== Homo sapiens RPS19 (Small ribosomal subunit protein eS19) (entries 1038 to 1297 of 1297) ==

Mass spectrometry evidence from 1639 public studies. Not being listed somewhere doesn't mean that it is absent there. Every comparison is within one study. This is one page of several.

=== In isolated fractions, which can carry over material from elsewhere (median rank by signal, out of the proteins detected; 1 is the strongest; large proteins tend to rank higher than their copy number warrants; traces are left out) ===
  H1299 cells, nuclear inclusions — no. 460 of 3300 (1 study)
  HIPEC cells, extracellular vesicles (Homo sapiens with Human betaherpesvirus 5) — no. 380 of 2300 (1 study)
  NLF cells, plasma membrane — no. 530 of 4300 (1 study)
  stomach, ultrafiltrate below 10 kDa — no. 340 of 1700 (1 study)
  fibroblasts, nucleus (Homo sapiens with Murine respirovirus) — no. 670 of 6600 (1 study)
  brain microvascular endothelial cells, extracellular vesicles — no. 440 of 2900 (1 study)
  fibroblasts, nucleus — no. 680 of 6600 (1 study)
  MIA PaCa-2 cells, cell surface — no. 310 of 1300 (1 study)
  K562 cells, mitochondria soluble fraction — no. 390 of 2200 (1 study)
  MDA-MB-231 cells, culture medium — no. 440 of 2700 (3 studies, 190 to 760)
  fetal cortex cerebroids, cellular CHAPS-soluble fraction — no. 440 of 2700 (1 study)
  THP-1 macrophages, culture medium — no. 300 of 1200 (1 study)
  KM12L4a cells, culture medium — no. 450 of 2700 (1 study)
  liver, low-speed pellet — no. 520 of 3600 (1 study)
  SiHa cells, cytoplasm — no. 400 of 2200 (1 study)
  PANC-1 cells, culture medium — no. 460 of 2800 (1 study)
  HEK293T cells, microsomes — no. 700 of 6400 (1 study)
  lung cancer cell lines, culture medium — no. 570 of 4100 (1 study)
  HIPEC cells, extracellular vesicles — no. 420 of 2200 (1 study)
  Huh7 cells, cytoplasm — no. 670 of 5700 (1 study)
  pancreatic ductal adenocarcinoma cells, secretome — no. 500 of 3100 (1 study)
  foreskin fibroblasts, nucleus — no. 600 of 4500 (1 study)
  pancreatic cancer cell lines, culture medium — no. 580 of 4100 (1 study)
  HEK293 cells, mitochondria — no. 510 of 3100 (6 studies, 240 to 890)
  colorectal cancer cell lines, culture medium — no. 580 of 4100 (1 study)
  PC-3 cells, membranes — no. 630 of 4600 (1 study)
  hippocampus, RIPA buffer extract — no. 620 of 4200 (1 study)
  HCT116 cells, extracellular vesicles — no. 420 of 1800 (1 study)
  Jurkat cells, SMA-resistant membranes — no. 380 of 1500 (1 study)
  HD-MB03 cells, nucleus — no. 460 of 2200 (1 study)
  iPSC-derived astrocytes, extracellular vesicles — no. 600 of 3600 (1 study)
  REH cells, nucleus — no. 380 of 1400 (1 study)
  HEK293 cells, culture medium — no. 520 of 2500 (1 study)
  MCF10A cells, extracellular vesicles — no. 470 of 2100 (1 study)
  HEK293T cells, mitochondria — no. 560 of 2800 (2 studies, 510 to 610)
  PLB-985 cells, extracellular vesicles (Homo sapiens with Aspergillus fumigatus) — no. 410 of 1500 (1 study)
  HAP1 cells, nucleus — no. 520 of 2400 (1 study)
  brain microvascular endothelial cells, culture medium — no. 440 of 1700 (1 study)
  Man-13 embryonic stem cells, culture medium — no. 510 of 2300 (1 study)
  HNSCC cell lines, culture medium — no. 590 of 3000 (1 study)
  PLB-985 cells, extracellular vesicles — no. 430 of 1500 (1 study)
  neuroblastoma xenograft, plasma membrane — no. 720 of 4300 (1 study)
  NCI-H358 cells in decellularized lung scaffold, extracellular matrix extract (Homo sapiens with Rattus norvegicus) — no. 620 of 3000 (1 study)
  cerebral cortex, synaptoneurosomes — no. 830 of 5400 (1 study)
  MCF7 cells, membrane and organelle fraction — no. 490 of 1800 (1 study)
  virions (Human betaherpesvirus 5 with Homo sapiens) — no. 490 of 1800 (1 study)
  HEK293T cells, lysosomes — no. 620 of 2700 (1 study)
  SW480 cells, culture medium — no. 840 of 5100 (1 study)
  naive pluripotent stem cells, chromatin — no. 890 of 5600 (1 study)
  3D bone model, culture medium — no. 570 of 2300 (1 study)
  angular gyrus, Sarkosyl-soluble fraction — no. 770 of 4000 (1 study)
  MDA-MB-231 cells, extracellular vesicles — no. 560 of 2100 (1 study)
  seminal plasma, extracellular vesicles — no. 580 of 2200 (1 study)
  MOLM-13 cells, mitochondria — no. 570 of 2100 (1 study)
  MIA PaCa-2 cells, culture medium — no. 630 of 2600 (2 studies, 590 to 670)
  SUIT-2 cells, culture medium — no. 540 of 1900 (1 study)
  MCF-12F cells, mitochondria — no. 580 of 2100 (1 study)
  cancer-associated fibroblasts, culture medium — no. 820 of 4100 (1 study)
  metastatic melanoma tissue, extracellular vesicles — no. 1000 of 6000 (1 study)
  K562 cells, lysosomes — no. 800 of 3700 (1 study)
  colorectal cancer organoids, culture medium — no. 810 of 3700 (1 study)
  ASC52telo cells, extracellular vesicles — no. 810 of 3700 (1 study)
  RPE1 cells, DNA-protein cross-links — no. 640 of 2200 (1 study)
  LAPC-4 cells, extracellular vesicles — no. 1000 of 5600 (1 study)
  RPE1 cells, chromatin — no. 960 of 4600 (1 study)
  HT-29 cells, extracellular vesicles — no. 680 of 2300 (1 study)
  fetal cortex cerebroids, soluble ECM fraction — no. 750 of 2800 (1 study)
  ARPE-19 cells, early endosomes — no. 740 of 2600 (1 study)
  HEK293 cells, chromatin — no. 1000 of 4500 (1 study)
  fibroblasts, cytosol — no. 1200 of 6100 (1 study)
  engineered vascular tissue, ECM-enriched extract (guanidine) — no. 1400 of 7800 (1 study)
  HCT116 cells, mitochondria — no. 810 of 2700 (1 study)
  iPSC-derived astrocytes, culture medium — no. 870 of 3100 (1 study)
  iPSC-derived cortical neurons, insoluble fraction — no. 890 of 3200 (1 study)
  K562 cells, lysosomal insoluble fraction — no. 940 of 3600 (1 study)
  AMO-1 cells, cell surface — no. 900 of 3300 (2 studies, 850 to 960)
  fibroblasts, cytosol (Homo sapiens with Murine respirovirus) — no. 1200 of 5900 (1 study)
  LS1034 cells, culture medium — no. 1300 of 5700 (1 study)
  retina, lysis buffer extract — no. 1200 of 4400 (1 study)
  retina, RIPA buffer extract — no. 1200 of 4600 (1 study)
  IMR-90 cells, soluble fraction — no. 1500 of 7100 (1 study)
  spinal cord, synaptoneurosomes — no. 1500 of 5500 (1 study)
  K562 cells, NP-40-soluble fraction — no. 1600 of 5400 (1 study)
  angular gyrus, sarkosyl-insoluble fraction — no. 2200 of 7500 (1 study)

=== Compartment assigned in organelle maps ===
  ribosome — Flp-In 293 cells, U2OS cells, SGBS adipocytes, THP-1 cells, iNeurons, CFBE41o- cells
  cytoplasm — MRC-5 cells, fibroblasts

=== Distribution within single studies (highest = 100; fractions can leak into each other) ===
  induced pluripotent stem cells 100, neural progenitor cells 58, cortical neurons 33
  HT-29 cells 100, induced pluripotent stem cells 66, RKO cells 56
  SEM cells cell surface 100, BV-173 cells cell surface 92, TOM-1 cells cell surface 78, SUP-B15 cells cell surface 74, down to BEL-1 cells cell surface 34
  HEL92.1.7 cells 100, SD-1 cells 94, SIG-M5 cells 91, UT-7 cells 90, down to HL-60 cells 45
  SU.86.86 cells 100, KYSE-270 cells 61, COR-L24 cells 56, TT cells 44
  medial ganglionic eminence 100, lateral ganglionic eminence 90, cerebral cortex 80, dorsal subventricular zone 58, down to cerebellar cortex 41
  SK-BR-3 cells membranes 100, PNT2 cells membranes 76, Caco-2 cells membranes 23
  fractions of trophectoderm stem cells: nanovesicles 100, whole 90, extracellular vesicles 19
  vertebra 100, skull 43, pelvis 36
  PANC-1 cells 100, AsPC-1 cells 98, SW1990 cells 88, Panc 10.05 cells 65, down to HPAC cells 16
  HLF cells 100, HLE cells 96, Huh-6 cells 92, SNU-182 cells 91, down to PH5CM-LTb1 cells 49
  pancreatic stellate cells 100, PANC-1 and stellate cell co-culture 20, PANC-1 cells 18
  pancreatic stellate cells 100, PANC-1 cells 34, PANC-1 and stellate cell co-culture 34
  bone marrow reticulocytes 100, reticulocytes 47
  fractions of MDA-MB-231 cells: large extracellular vesicles 100, blebbisomes 40, motile vesicles 26, small extracellular vesicles 10

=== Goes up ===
  human A375 melanoma cells; riboflavin-deficient vs 1 µM riboflavin medium, 144 h: 2.1x (n=5)
  primary B cells isolated from human peripheral blood and cultured; EBV infection (2 days) vs uninfected: 1.5x (n=3)
  primary B cells isolated from human peripheral blood and cultured; EBV infection (4 days) vs uninfected: 1.6x (n=3)
  primary B cells isolated from human peripheral blood and cultured; EBV infection (7 days) vs uninfected: 1.6x (n=3)
  primary B cells isolated from human peripheral blood and cultured; EBV infection (14 days) vs uninfected: 1.5x (n=3)
  primary B cells isolated from human peripheral blood and cultured; EBV infection (28 days) vs uninfected: 1.3x (n=3)
  human bone marrow reticulocytes vs human circulating reticulocytes isolated from peripheral blood; bone marrow (immature) reticulocytes vs circulating reticulocytes: 2x (n=4)
  surgically resected breast tissue from patients with triple-negative breast cancer; triple-negative breast tumor vs matched adjacent non-tumor tissue: 1.7x (n=9)
  human BxPC-3 pancreatic ductal adenocarcinoma cells; RS-35d (20 µM, 24 h) vs DMSO vehicle: 1.9x (n=3)
  primary chronic lymphocytic leukemia B cells from peripheral blood of patients, cultured ex vivo; 96 h after BCR stimulation vs before stimulation: 1.6x (n=6)
  extracellular vesicles isolated from the interstitium of human colon tissue; colon tumour vs non-tumour mucosa: 2.5x (n=10)
  colon tissue from colorectal cancer patients; colorectal cancer tumor vs adjacent normal tissue: 1.5x (n=45)
  conditioned medium of human DiFi colorectal cancer cells; 3D bioreactor vs 2D plate culture, supermeres: 4.6x (n=3)
  human Huh7 hepatoma cells; MERS-CoV infection (24 h) vs mock: 1.5x (n=3)
  human Huh7.5 hepatoma cells transduced with lentivirus; dengue virus 2 infection vs mock, in empty-vector control cells: 1.7x (n=5)
  infrarenal abdominal aorta tissue from human adults; aneurysm tissue without thrombus vs control aorta: 1.6x (n=5)
  laser-microdissected inner epidermis (excluding stratum corneum) of human skin biopsies; lesional psoriasis skin vs healthy control skin: 1.5x (n=8)
  small extracellular vesicles from the supernatant of human iPSC-derived astrocytes; JC polyomavirus infection (day 21) vs mock infection: 1.5x (n=4)
  human K029A melanoma cells; chronic BRAF-inhibitor resistant vs parental, both DMSO-treated: 1.3x (n=3)
  IL-2 expanded human MAIT cells isolated from blood and cultured; stimulation (anti-CD3/CD28, IL-12, IL-18, 18 h) vs IL-2 only: 1.6x (n=4)
  WHO grade I meningioma tumour tissue from patients; formalin-fixed paraffin-embedded vs fresh frozen preservation: 3.1x (n=8)
  human MO3.13 oligodendroglial cell line; PMA (96 h) vs untreated: 2.5x (n=3)
  mitochondria isolated from COX4I1-knockout human MOLM-13 leukemia cells; wild-type COX4I1 cDNA vs empty vector: 1.4x (n=3)
  extracellular vesicles secreted by human MOLM-14 acute myeloid leukemia cells; 100 nM crenolanib vs DMSO control: 1.3x (n=3)
  human neuroblastoma cells; CREB knockdown vs control: 2.1x (n=3)
  human induced pluripotent stem cell-derived retinal pigment epithelium monolayers; 48 h after enzymatic dissociation vs undissociated monolayer: 1.5x (n=3)
  in vitro differentiated human SGBS adipocytes; 10 µM TBBPA vs DMSO (8 days): 1.6x (n=4)
  human SH-SY5Y neuroblastoma cells infected with Trypanosoma cruzi; ST8Sia2 siRNA silencing vs transfection reagent alone, both infected with T. cruzi: 1.6x (n=3)
  sputum of adults and adolescents; primary ciliary dyskinesia vs cystic fibrosis before therapy: 1.6x (n=29)

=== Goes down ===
  human oocytes and preimplantation embryos from clinically discarded material; 2-cell embryo vs germinal vesicle oocyte: 2.4x (n=2)
  sorted CD14++CD16- classical blood monocytes of adults; ARDS vs healthy control: 2x (n=4)
  extracellular vesicles released by primary human brain microvascular endothelial cells grown in culture; 50 µM morphine (24 h) vs untreated: 1.9x (n=3)
  brain organoids derived from human induced pluripotent stem cells; prototypic OROV BeAn infection vs mock: 3x (n=3)
  brain organoids derived from human induced pluripotent stem cells; novel reassortant OROV infection vs mock: 2.6x (n=3)
  chronically stimulated human primary CD8+ T cells expanded in culture; TWS119 (7 µmol/L) vs DMSO: 3.9x (n=3)
  human cerebral organoids derived from stem cells; day 70 vs day 0 of differentiation: 1.6x (n=4)
  human cerebral organoids derived from stem cells; day 120 vs day 0 of differentiation: 1.7x (n=4)
  cortical neurons differentiated from human induced pluripotent stem cells vs neural progenitor cells differentiated from human induced pluripotent stem cells; neurons vs neural progenitor cells: 1.7x (n=6)
  10-week cortical organoids differentiated from human induced pluripotent stem cells vs human induced pluripotent stem cells (UCLiOO017-A-1 line); cortical organoids (IDMA medium) vs undifferentiated iPSCs: 3.2x (n=3)
  10-week cortical organoids differentiated from human induced pluripotent stem cells vs human induced pluripotent stem cells (UCLiOO017-A-1 line); cortical organoids (BrainPhys medium) vs undifferentiated iPSCs: 3.4x (n=3)
  cultured human cells (FamB set); Torin plus CK2 inhibitor vs Torin alone: 1.3x (n=4)
  cultured human cells; FBL knockdown vs scrambled control, 96 h: 1.4x (n=3)
  cultured human cells; STM METTL3 inhibitor vs DMSO: 1.4x (n=4)
  human neural stem cells differentiated in culture for 14 days vs human neural stem cells in culture; 14 days of differentiation (PBS) vs undifferentiated: 1.9x (n=3)
  human neocortex-derived neuroepithelial stem cell cultures; 30 days of differentiation vs undifferentiated stem cells: 2x (n=3)
  human neocortex-derived neuroepithelial stem cell cultures; 60 days of differentiation vs undifferentiated stem cells: 3.2x (n=3)
  human neocortex-derived neuroepithelial stem cell cultures; 90 days of differentiation vs undifferentiated stem cells: 2.7x (n=3)
  embryoid bodies differentiated from human HS980 embryonic stem cells vs human HS980 embryonic stem cells; embryoid body differentiation vs undifferentiated stem cells: 1.4x (n=3)
  microdissected parenchymal regions of pancreas from pancreatic ductal adenocarcinoma patients; neoplastic parenchyma vs histologically healthy acinar parenchyma: 2.2x (n=9)
  crude chromatin fraction of human HEK293 cells; heat shock vs control: 2.4x (n=3)
  human HEK293 wild-type cells; hypoxia (1% O2, 1 week) vs normoxia (21% O2): 1.6x (n=3)
  human induced pluripotent stem cells undergoing hepatogenic differentiation; day 12 of hepatogenic differentiation vs day 0 undifferentiated: 2.1x (n=4)
  human induced pluripotent stem cells undergoing hepatogenic differentiation; day 12 of HC3X differentiation vs day 0 undifferentiated: 2.2x (n=4)
  human induced pluripotent stem cells undergoing hepatogenic differentiation; day 20 of HC3X differentiation vs day 0 undifferentiated: 2.9x (n=4)
  human HMC3 microglial cells; Torin2 (24 h) vs DMSO: 1.7x (n=3)
  human HT-29 colorectal adenocarcinoma cells; 25 µM mitragynine (24 h) vs DMSO vehicle: 2.6x (n=5)
  human HT-29 colorectal adenocarcinoma cells; 50 µM mitragynine (24 h) vs DMSO vehicle: 1.6x (n=5)
  human hTERT RPE-1 retinal pigment epithelial cells; ionizing radiation-induced senescence vs proliferating cells: 1.5x (n=4)
  polysomes isolated from human Huh7 cells; poliovirus (3 h) vs mock: 2x (n=3)
  polysomes isolated from human Huh7 cells; poliovirus (4 h) vs mock: 1.8x (n=3)
  human imBMEP-A immortalized bone marrow erythroid progenitor cells; day 7 vs day 0 of differentiation: 2.2x (n=8)
  induced hepatocytes differentiated from human iPSCs in culture vs human induced pluripotent stem cells; induced hepatocytes vs iPSCs, both control: 2x (n=5)
  human hiPSC-derived Ngn2-induced neurons vs human hiPSCs; Ngn2-induced neurons (18 days) vs hiPSCs: 4.6x (n=2)
  human iPSC-derived NGN2-induced glutamatergic neurons; differentiation time point 10 vs time point 1: 3.7x (n=2)
  H9 human embryonic stem cells differentiating into induced neurons by NGN2 induction; day 1 vs day 0 of neuronal differentiation: 1.3x (n=2)
  H9 human embryonic stem cells differentiating into induced neurons by NGN2 induction; day 2 vs day 0 of neuronal differentiation: 1.6x (n=2)
  H9 human embryonic stem cells differentiating into induced neurons by NGN2 induction; day 4 vs day 0 of neuronal differentiation: 2x (n=2)
  H9 human embryonic stem cells differentiating into induced neurons by NGN2 induction; day 6 vs day 0 of neuronal differentiation: 2.2x (n=2); this study has 4 more such comparisons
  human iPSC-derived NGN2-induced glial-free excitatory neurons (igNeurons) differentiated from iPSCs; 9 days of differentiation vs undifferentiated iPSCs: 3.4x (n=3)
  human iPSC-derived NGN2-induced glial-free excitatory neurons (igNeurons) differentiated from iPSCs; day 40 neurons vs undifferentiated iPSCs: 5.5x (n=3)
  human iPSC-derived cells carrying doxycycline-inducible NGN2, cultured feeder-free; day 7 of neuronal induction vs undifferentiated iPSCs: 2.7x (n=3)
  human iPSC-derived cells carrying doxycycline-inducible NGN2, cultured feeder-free; day 14 of neuronal induction vs undifferentiated iPSCs: 3.6x (n=3)
  human induced pluripotent stem cells differentiated into keratinocytes in culture; day 17 of differentiation vs day 0: 1.5x (n=5)
  human KOLF2.1J iPSCs differentiated into neurons in culture; day 3 of neuronal differentiation vs undifferentiated iPSCs: 1.5x (n=5)
  human KOLF2.1J iPSCs differentiated into neurons in culture; day 7 of neuronal differentiation vs undifferentiated iPSCs: 2.6x (n=5)
  human KOLF2.1J iPSCs differentiated into neurons in culture; day 10 of neuronal differentiation vs undifferentiated iPSCs: 2.9x (n=5)
  human KOLF2.1J iPSCs differentiated into neurons in culture; day 14 of neuronal differentiation vs undifferentiated iPSCs: 3.4x (n=5); this study has 2 more such comparisons
  human NGN3-inducible iPSC-derived neurons (NGN3m line) differentiated in culture; day 5 vs day 0 of doxycycline-induced NGN3 differentiation: 3x (n=3)
  human NGN3-inducible iPSC-derived neurons (NGN3m line) differentiated in culture; day 5 vs day 3 of doxycycline-induced NGN3 differentiation: 2.1x (n=3)
  human iPSC-derived (KOLF2.1J) neurons differentiated for 21 days; HSV-1 (MOI 0.1, 5 days) vs mock infection: 1.7x (n=3)
  human iPSC-derived (KOLF2.1J) neurons differentiated for 21 days; HSV-1 (MOI 1, 5 days) vs mock infection: 2.2x (n=3)
  human iPSC-derived (KOLF2.1J) neurons differentiated for 21 days; HSV-1 (MOI 5, 5 days) vs mock infection: 2.2x (n=3)
  human Ff-I01 iPSCs differentiated into hepatocyte-like cells in 2D culture; day 7 of differentiation vs day 0 iPSCs: 1.5x (n=3)
  human Ff-I01 iPSCs differentiated into hepatocyte-like cells in 2D culture; day 13 of differentiation vs day 0 iPSCs: 1.3x (n=3)
  immortalized human KM155C25 skeletal muscle satellite cells; differentiation day 1 (24 h) vs proliferating myoblasts (day -1): 1.5x (n=3)
  immortalized human KM155C25 skeletal muscle satellite cells; differentiation day 2 (48 h) vs proliferating myoblasts (day -1): 1.4x (n=3)
  immortalized human KM155C25 skeletal muscle satellite cells; differentiation day 3 (72 h) vs proliferating myoblasts (day -1): 2.1x (n=3)
  immortalized human KM155C25 skeletal muscle satellite cells; differentiation day 4 (96 h) vs proliferating myoblasts (day -1): 2.5x (n=3)
  human LUHMES cells differentiated towards neurons in culture; day 15 of differentiation vs day 0, wild type: 2.4x (n=3)
  human MCF-7 breast cancer cells FACS-sorted from 3D spheroids; co-culture with neural progenitor cells vs spheroids alone: 1.4x (n=4)
  human MCF7 breast cancer cells; STARD7 shRNA knockdown vs control shRNA: 1.7x (n=3)
  human MDA-MB-231 breast cancer cells; palbociclib (7 days) vs DMSO, in serum-containing medium: 1.9x (n=2)
  human MDA-MB-231 breast cancer cells; palbociclib (7 days) vs DMSO, serum-free medium for the last 24 h: 1.3x (n=3)
  human MO3.13 oligodendroglial cell line; PMA vs untreated: 1.9x (n=3)
  human iPSC-derived patterned motor neurons; differentiation time point 10 vs time point 1: 4.2x (n=2)
  3D neural stem cell spheroids derived from human SBAD2 iPSCs by neural induction vs human SBAD2 induced pluripotent stem cells; day 21 neural stem cells vs day 0 iPSCs: 2.1x (n=5)
  formalin-fixed paraffin-embedded pancreas tissue from people; acinar cell carcinoma vs normal: 1.8x (n=9)
  formalin-fixed paraffin-embedded pancreas tissue from people; pancreatoblastoma vs normal: 1.8x (n=9)
  formalin-fixed paraffin-embedded pancreas tissue from people; pancreatic ductal adenocarcinoma vs normal: 2.6x (n=9)
  human PaTu-8902 pancreatic cancer cells; 5 uM brequinar (24 h) vs DMSO: 1.3x (n=3)
  human PaTu-8902 pancreatic cancer cells; 500 nM brequinar (7 days) vs DMSO: 1.5x (n=3)
  human PaTu-8902 pancreatic cancer cells; 5 uM brequinar (7 days) vs DMSO: 2x (n=3)
  human PaTu-8988T pancreatic cancer cells; 5 uM brequinar (24 h) vs DMSO: 1.4x (n=3)
  prostate tissue from men after radical prostatectomy; prostate cancer (all five grades pooled) vs benign prostatic hyperplasia: 2.3x (n=5)
  human ReNcell neural stem cells differentiated into neurons; day 8 vs day 0 of neuronal induction, 2D culture: 1.8x (n=2)
  human ReNcell neural stem cells differentiated into neurons; day 18 vs day 0 of neuronal induction, 2D culture: 1.7x (n=2)
  human ReNcell neural stem cells differentiated into neurons; day 3 vs day 0 of neuronal induction, 3D culture: 1.4x (n=2)
  human ReNcell neural stem cells differentiated into neurons; day 8 vs day 0 of neuronal induction, 3D culture: 1.9x (n=2)
  human ReNcell neural stem cells differentiated into neurons; day 18 vs day 0 of neuronal induction, 3D culture: 2.7x (n=2)
  human SH-SY5Y neuroblastoma cells; retinoic acid in 10% FBS for 6 days vs undifferentiated: 2x (n=3)
  human SH-SY5Y neuroblastoma cells; retinoic acid then retinoic acid plus TPA in 10% FBS for 6 days vs undifferentiated: 1.8x (n=3)
  human SH-SY5Y neuroblastoma cells; retinoic acid in 3% FBS for 6 days vs undifferentiated: 1.8x (n=3)
  human SH-SY5Y neuroblastoma cells; retinoic acid then retinoic acid plus TPA in 3% FBS for 6 days vs undifferentiated: 1.8x (n=3)
  full-thickness skin biopsies from leg wounds of healthy older adults; 2 days after wounding vs 1 day after wounding: 1.5x (n=14)
  sonicate fluid from arthroplasty components removed at revision surgery from people; periprosthetic joint infection vs non-infectious arthroplasty failure: 1.9x (n=24)
  human SW620 colorectal cancer cells; oxaliplatin vs untreated, both with scramble siRNA: 4.6x (n=3)
  human SW620 colorectal cancer cells; oxaliplatin vs untreated, both with OGT knockdown: 3.9x (n=3)
  human U1 promonocytic cells latently infected with HIV-1; DON vs untreated: 1.8x (n=3)
  human U1 promonocytic cells latently infected with HIV-1; DON plus prostratin vs untreated: 1.9x (n=3)
  human U937 promonocytic cells; DON vs untreated: 1.6x (n=3)
  human U937 promonocytic cells; DON plus prostratin vs untreated: 1.7x (n=3)

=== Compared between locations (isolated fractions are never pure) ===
  Homo sapiens A549 cells; late vs early endosomes, infected without amphotericin B: 1.7x lower (n=3)
  extracellular vesicles isolated by density gradient from postmortem brain tissue of individuals with Alzheimer's disease; density fraction 8 vs fraction 1: 3.2x higher (n=5)
  Homo sapiens CD4+ T cells; nucleus vs cytosol, resting cells: 2.4x lower (n=3)
  Homo sapiens CD4+ T cells; membrane/organelle fraction vs cytosol, resting cells: 2.7x lower (n=3)
  Homo sapiens cultured cells; nucleus vs cytoplasm in mock-infected cells: 1.8x higher (n=4)
  conditioned medium of human DiFi colorectal cancer cells; exomeres vs extracellular vesicle pellet, 3D culture: 4.5x lower (n=3)
  laser-capture microdissected formalin-fixed lung tissue from humans; fibroblastic foci vs IPF alveoli: 1.6x higher (n=12)
  Homo sapiens; fibroblasts vs iPSCs: 1.3x lower (n=3)
  Homo sapiens foreskin fibroblasts; nuclear vs cytoplasmic fraction, mock-infected: 1.8x lower (n=3)
  FFPE IDH-wild-type glioblastoma tissue sections; yellow vs red HAVOC partition: 1.6x lower (n=3)
  Homo sapiens HEK293F cells; nuclear fraction vs cytoplasmic fraction: 2.5x lower (n=4)
  human HEK293T cells expressing cleavable epitope-tagged REEP5; microsomes vs cell lysate: 2.4x higher (n=3)
  human HEK293T cells expressing cleavable epitope-tagged SEC61b; microsomes vs cell lysate: 2.2x higher (n=3)
  Homo sapiens; HT-29 cells vs iPSCs: 1.4x higher (n=3)
  Homo sapiens iPSC-derived cortical neurons; neurites vs somata, wild-type ZNF804A: 1.9x lower (n=5)
  extracellular vesicles from conditioned medium of human Jurkat cells; 30,000 g pellet vs 10,000 g pellet: 1.6x lower (n=3)
  extracellular vesicles from conditioned medium of human Jurkat cells; 100,000 g pellet vs 10,000 g pellet: 3.3x lower (n=3)
  Homo sapiens; low-density vs normal-density neutrophils, both from G-CSF-treated donors: 4.8x higher (n=6)
  Homo sapiens; low-density vs normal-density neutrophils, both after surgery: 4.9x higher (n=4)
  extracellular vesicles from human MDA-MB-231 breast cancer cells; MoVes vs small EVs: 2.5x higher (n=3)
  Homo sapiens; islets vs exocrine tissue, non-pregnant: 2.2x lower (n=6)
  Homo sapiens; PC3 vs 22RV1 cells, both vehicle controls in full medium: 1.7x lower (n=2)
  Homo sapiens skeletal muscle; type II vs type I fibers, before training: 1.5x higher (n=12)
  Homo sapiens; skull vs vertebra: 1.9x lower (n=15)
  formalin-fixed paraffin-embedded mid-gestation human fetal brain tissue (14-16 gestational weeks); spinal cord vs cerebral cortex: 2.1x lower (n=6)
  human SW480 colorectal cancer cells; small extracellular vesicles vs cell lysate: 5.5x lower (n=3)
  human SW480 colorectal cancer cells; large extracellular vesicles vs cell lysate: 4.7x lower (n=3)
  human SW480 colorectal cancer cells; small membrane-bound remnants vs cell lysate: 4.8x lower (n=3)
  human SW620 colorectal cancer cells; small extracellular vesicles vs cell lysate: 15x lower (n=3)
  human SW620 colorectal cancer cells; large extracellular vesicles vs cell lysate: 5.7x lower (n=3)
  human SW620 colorectal cancer cells; small membrane-bound remnants vs cell lysate: 3x lower (n=3)
  Homo sapiens; fibroblast-like synoviocytes vs mesenchymal stromal cells: 1.5x lower (n=5)
  Homo sapiens trophectoderm stem cells; extracellular vesicles vs whole cell lysate: 4.5x lower (n=6)

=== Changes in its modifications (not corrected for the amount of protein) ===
  K111 acetylation (P39019): human HAP1 cells; HDAC3 knockout with catalytically inactive HDAC3 vs wild type: 1.3x lower (n=3)
  K111 ubiquitination (GlyGly on lysine) (P39019): human HepG2 cells stably transduced with lentivirus; serpinc1 overexpression vs control lentivirus: 2.4x lower (n=3)
  K115 acetylation (P39019): human HAP1 cells; HDAC3 knockout with catalytically inactive HDAC3 vs wild type: 1.5x lower (n=3)
  K122 acetylation (P39019): human HAP1 cells; HDAC3 knockout with catalytically inactive HDAC3 vs wild type: 1.6x lower (n=3)
  T36 phosphorylation (P39019): human SU-DHL-4 cells; additional 10% serum (10 min) vs untreated: 11x higher (n=4)